NLRP5, NACHT, LRR and PYD domains-containing protein 5 in Bos taurus

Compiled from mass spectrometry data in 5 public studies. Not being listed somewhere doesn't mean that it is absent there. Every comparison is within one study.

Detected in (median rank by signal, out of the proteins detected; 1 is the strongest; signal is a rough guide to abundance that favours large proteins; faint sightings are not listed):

* 8-12 cell embryo; no. 8 of 1600 (1 study)
* 4-6 cell embryo; no. 11 of 1600 (1 study)
* embryo; no. 16 of 1700 (1 study)
* oocytes; no. 15 of 700 (2 studies, 7 to 23)
* blastocyst; no. 30 of 2200 (2 studies, 29 to 32)